Aspartate aminotransferase (AATM), Salmo salar

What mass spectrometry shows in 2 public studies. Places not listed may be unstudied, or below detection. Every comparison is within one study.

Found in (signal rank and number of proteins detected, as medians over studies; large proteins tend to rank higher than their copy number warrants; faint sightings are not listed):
foodcrust	no. 75 of 190 (1 study)
medulla oblongata	no. 540 of 9100 (1 study)
optic tectum	no. 730 of 9400 (1 study)
cerebellum	no. 980 of 9300 (1 study)
telencephalon	no. 1200 of 9700 (1 study)
pituitary gland	no. 2500 of 9400 (1 study)